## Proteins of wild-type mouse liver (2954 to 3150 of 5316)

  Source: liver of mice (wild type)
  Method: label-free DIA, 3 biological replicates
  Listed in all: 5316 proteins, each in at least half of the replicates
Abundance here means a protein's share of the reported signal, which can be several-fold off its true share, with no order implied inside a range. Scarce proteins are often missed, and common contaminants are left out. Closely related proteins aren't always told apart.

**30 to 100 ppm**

| Gene | Protein |
| --- | --- |
| Aifm2 | Ferroptosis suppressor protein 1 |
| Arhgap35 | Rho GTPase-activating protein 35 |
| Arhgef2 | Rho guanine nucleotide exchange factor 2 |
| Arl8b | ADP-ribosylation factor-like protein 8B |
| Ascc2 | Activating signal cointegrator 1 complex subunit 2 |
| B4galnt1 | Beta-1,4 N-acetylgalactosaminyltransferase 1 |
| C1ra | Complement C1r-A subcomponent |
| C8b | Complement component C8 beta chain |
| Cavin2 | Caveolae-associated protein 2 |
| Cgnl1 | Cingulin-like protein 1 |
| Chil3 | Chitinase-like protein 3 |
| Cops7a | COP9 signalosome complex subunit 7a |
| Coq5 | 2-methoxy-6-polyprenyl-1,4-benzoquinol methylase, mitochondrial |
| Csnk1d | Casein kinase I isoform delta |
| Cstf1 | Cleavage stimulation factor subunit 1 |
| Dlgap4 | Disks large-associated protein 4 |
| Dnph1 | 5-hydroxymethyl-dUMP N-hydrolase |
| Fermt3 | Fermitin family homolog 3 |
| Fndc3a | Fibronectin type-III domain-containing protein 3A |
| Gimap4 | GTPase IMAP family member 4 |
| Gosr2 | Golgi SNAP receptor complex member 2 |
| Hdac1 | Histone deacetylase 1 |
| Itgb2 | Integrin beta-2 |
| Klkb1 | Plasma kallikrein |
| Mfn2 | Mitofusin-2 |
| Mrpl3 | Large ribosomal subunit protein uL3m |
| Mtfr1 | Mitochondrial fission regulator 1 |
| Nck1 | SH2/SH3 adapter protein Nck1 |
| Nlrx1 | NLR family member X1 |
| Phykpl | 5-phosphohydroxy-L-lysine phospho-lyase |
| Pin4 | Peptidyl-prolyl cis-trans isomerase NIMA-interacting 4 |
| Ppp4r1 | Serine/threonine-protein phosphatase 4 regulatory subunit 1 |
| Ptprd | Receptor-type tyrosine-protein phosphatase delta |
| Rad21 | Double-strand-break repair protein rad21 homolog |
| Rae1 | mRNA export factor |
| Rai14 | Ankycorbin |
| Rgl3 | Ral guanine nucleotide dissociation stimulator-like 3 |
| Rmnd1 | Required for meiotic nuclear division protein 1 homolog |
| Rnaset2a/Rnaset2b | Ribonuclease T2-A |
| Rnf123 | E3 ubiquitin-protein ligase RNF123 |
| Rpa1 | Replication protein A 70 kDa DNA-binding subunit |
| Sel1l | Protein sel-1 homolog 1 |
| Sema4g | Semaphorin-4G |
| Slc2a9 | Solute carrier family 2, facilitated glucose transporter member 9 |
| Snrnp40 | U5 small nuclear ribonucleoprotein 40 kDa protein |
| Syvn1 | E3 ubiquitin-protein ligase synoviolin |
| Tbcel | Tubulin-specific chaperone cofactor E-like protein |
| Thumpd1 | THUMP domain-containing protein 1 |
| Ube2g1 | Ubiquitin-conjugating enzyme E2 G1 |
| Ube3c | Ubiquitin-protein ligase E3C |
| Vps16 | Vacuolar protein sorting-associated protein 16 homolog |
| Vps35l | VPS35 endosomal protein-sorting factor-like |

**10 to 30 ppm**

| Gene | Protein |
| --- | --- |
| Aars2 | Alanine--tRNA ligase, mitochondrial |
| Acmsd | 2-amino-3-carboxymuconate-6-semialdehyde decarboxylase |
| Amy1 | Alpha-amylase 1 |
| Aspa | Aspartoacylase |
| Atp6v1d | V-type proton ATPase subunit D |
| Atxn2l | Ataxin-2-like protein |
| Basp1 | Brain acid soluble protein 1 |
| Birc6 | Dual E2 ubiquitin-conjugating enzyme/E3 ubiquitin-protein ligase BIRC6 |
| Bloc1s4 | Biogenesis of lysosome-related organelles complex 1 subunit 4 |
| Bpnt2 | Golgi-resident adenosine 3',5'-bisphosphate 3'-phosphatase |
| Brd3 | Bromodomain-containing protein 3 |
| C4bpa | C4b-binding protein |
| Cdc5l | Cell division cycle 5-like protein |
| Cdk18 | Cyclin-dependent kinase 18 |
| Cfl2 | Cofilin-2 |
| Chid1 | Chitinase domain-containing protein 1 |
| Chkb | Choline/ethanolamine kinase |
| Clcc1 | Chloride channel CLIC-like protein 1 |
| Clec4g | C-type lectin domain family 4 member G |
| Cmtr1 | Cap-specific mRNA (nucleoside-2'-O-)-methyltransferase 1 |
| Coa7 | Cytochrome c oxidase assembly factor 7 |
| Commd2 | COMM domain-containing protein 2 |
| Commd3 | COMM domain-containing protein 3 |
| Commd7 | COMM domain-containing protein 7 |
| Cpsf3 | Cleavage and polyadenylation specificity factor subunit 3 |
| Cpsf6 | Cleavage and polyadenylation specificity factor subunit 6 |
| Cryzl1 | Quinone oxidoreductase-like protein 1 |
| Csnk2a2 | Casein kinase II subunit alpha' |
| Csrp1 | Cysteine and glycine-rich protein 1 |
| Dmac2l | ATP synthase subunit s, mitochondrial |
| Dop1b | Protein DOP1B |
| Ehd4 | EH domain-containing protein 4 |
| Eml4 | Echinoderm microtubule-associated protein-like 4 |
| Erlin1 | Erlin-1 |
| Exosc6 | Exosome complex component MTR3 |
| Fam107b | Protein FAM107B |
| Fam114a1 | Protein Noxp20 |
| Farp2 | FERM, ARHGEF and pleckstrin domain-containing protein 2 |
| Fmr1 | Fragile X messenger ribonucleoprotein 1 |
| Fn3k | Fructosamine-3-kinase |
| Fth1 | Ferritin heavy chain |
| Fyco1 | FYVE and coiled-coil domain-containing protein 1 |
| Gbp3 | Guanylate-binding protein 3 |
| Gde1 | Glycerophosphodiester phosphodiesterase 1 |
| Gfpt1 | Glutamine--fructose-6-phosphate aminotransferase [isomerizing] 1 |
| Ggct | Gamma-glutamylcyclotransferase |
| Glg1 | Golgi apparatus protein 1 |
| Glmp | Glycosylated lysosomal membrane protein |
| Gnl1 | Guanine nucleotide-binding protein-like 1 |
| Gnpda1 | Glucosamine-6-phosphate deaminase 1 |
| Golga5 | Golgin subfamily A member 5 |
| Grb7 | Growth factor receptor-bound protein 7 |
| Gtf2e1 | General transcription factor IIE subunit 1 |
| Gtf3c1 | General transcription factor 3C polypeptide 1 |
| Hnf1a | Hepatocyte nuclear factor 1-alpha |
| Hspa12a | Heat shock 70 kDa protein 12A |
| Hspa14 | Heat shock 70 kDa protein 14 |
| Ifi204 | Interferon-activable protein 204 |
| Ifi27l2b | Interferon alpha-inducible protein 27-like protein 2B |
| Ifit2 | Interferon-induced protein with tetratricopeptide repeats 2 |
| Inpp5b | Type II inositol 1,4,5-trisphosphate 5-phosphatase |
| Itprid2 | Protein ITPRID2 |
| Itsn1 | Intersectin-1 |
| Kif21a | Kinesin-like protein KIF21A |
| Lars2 | Probable leucine--tRNA ligase, mitochondrial |
| Lipt1 | Lipoyl amidotransferase LIPT1, mitochondrial |
| Lipt2 | Octanoyl-[acyl-carrier-protein]:protein N-octanoyltransferase LIPT2, mitochondrial |
| Lrch1 | Leucine-rich repeat and calponin homology domain-containing protein 1 |
| Magi1 | Membrane-associated guanylate kinase, WW and PDZ domain-containing protein 1 |
| Magt1 | Dolichyl-diphosphooligosaccharide--protein glycosyltransferase subunit MAGT1 |
| Met | Hepatocyte growth factor receptor |
| Metap1d | Methionine aminopeptidase 1D, mitochondrial |
| Mgat1 | Alpha-1,3-mannosyl-glycoprotein 2-beta-N-acetylglucosaminyltransferase |
| Mon2 | Protein MON2 homolog |
| Mrpl20 | Large ribosomal subunit protein bL20m |
| Mrpl44 | Large ribosomal subunit protein mL44 |
| Mrps15 | Small ribosomal subunit protein uS15m |
| Mterf1b | Transcription termination factor 1b, mitochondrial |
| Nasp | Nuclear autoantigenic sperm protein |
| Ncald | Neurocalcin-delta |
| Nectin2 | Nectin-2 |
| Nedd8 | Ubiquitin-like protein NEDD8 |
| Nhsl3 | NHS-like protein 3 |
| Nisch | Nischarin |
| Nob1 | RNA-binding protein NOB1 |
| Nrdc | Nardilysin |
| Nub1 | NEDD8 ultimate buster 1 |
| Nufip2 | FMR1-interacting protein NUFIP2 |
| Nup214 | Nuclear pore complex protein Nup214 |
| Nup54 | Nuclear pore complex protein Nup54 |
| Paf1 | RNA polymerase II-associated factor 1 homolog |
| Pde3b | cGMP-inhibited 3',5'-cyclic phosphodiesterase 3B |
| Pds5a | Sister chromatid cohesion protein PDS5 homolog A |
| Phldb2 | Pleckstrin homology-like domain family B member 2 |
| Pik3c2a | Phosphatidylinositol 4-phosphate 3-kinase C2 domain-containing subunit alpha |
| Pnkp | Bifunctional polynucleotide phosphatase/kinase |
| Pnpla6 | Patatin-like phospholipase domain-containing protein 6 |
| Ppcdc | Phosphopantothenoylcysteine decarboxylase |
| Ppfibp2 | Liprin-beta-2 |
| Ppil1 | Peptidyl-prolyl cis-trans isomerase-like 1 |
| Ppp1r2 | Protein phosphatase inhibitor 2 |
| Ppp3ca | Protein phosphatase 3 catalytic subunit alpha |
| Ppp6r1 | Serine/threonine-protein phosphatase 6 regulatory subunit 1 |
| Pqbp1 | Polyglutamine-binding protein 1 |
| Prkaa1 | 5'-AMP-activated protein kinase catalytic subunit alpha-1 |
| Ptpmt1 | Phosphatidylglycerophosphatase and protein-tyrosine phosphatase 1 |
| Pwp1 | Periodic tryptophan protein 1 homolog |
| Rabgef1 | Rab5 GDP/GTP exchange factor |
| Reep5 | Receptor expression-enhancing protein 5 |
| Rnmt | mRNA cap guanine-N(7) methyltransferase |
| S100a10 | Protein S100-A10 |
| Saal1 | Protein SAAL1 |
| Sacs | Sacsin |
| Septin8 | Septin-8 |
| Skic8 | Superkiller complex protein 8 |
| Slc25a25 | Mitochondrial adenyl nucleotide antiporter SLC25A25 |
| Slc25a44 | Solute carrier family 25 member 44 |
| Slk | STE20-like serine/threonine-protein kinase |
| Snx4 | Sorting nexin-4 |
| Spryd7 | SPRY domain-containing protein 7 |
| Stab1 | Stabilin-1 |
| Stap2 | Signal-transducing adaptor protein 2 |
| Stim2 | Stromal interaction molecule 2 |
| Strn4 | Striatin-4 |
| Stx17 | Syntaxin-17 |
| Sun2 | SUN domain-containing protein 2 |
| Tars2 | Threonine--tRNA ligase, mitochondrial |
| Tbc1d10a | TBC1 domain family member 10A |
| Tbc1d9b | TBC1 domain family member 9B |
| Tcerg1 | Transcription elongation regulator 1 |
| Tdrd7 | Tudor domain-containing protein 7 |
| Tinagl1 | Tubulointerstitial nephritis antigen-like |
| Trnt1 | CCA tRNA nucleotidyltransferase 1, mitochondrial |
| Txlna | Alpha-taxilin |
| Ubac2 | Ubiquitin-associated domain-containing protein 2 |
| Ublcp1 | Ubiquitin-like domain-containing CTD phosphatase 1 |
| Ubxn6 | UBX domain-containing protein 6 |
| Ugt1a2 | UDP-glucuronosyltransferase 1-2 |
| Usp39 | Ubiquitin carboxyl-terminal hydrolase 39 |
| Vars2 | Valine--tRNA ligase, mitochondrial |
| Vasp | Vasodilator-stimulated phosphoprotein |
| Vps25 | Vacuolar protein-sorting-associated protein 25 |
| Vps4a | Vacuolar protein sorting-associated protein 4A |
| Wdr48 | WD repeat-containing protein 48 |
| Xpot | Exportin-T |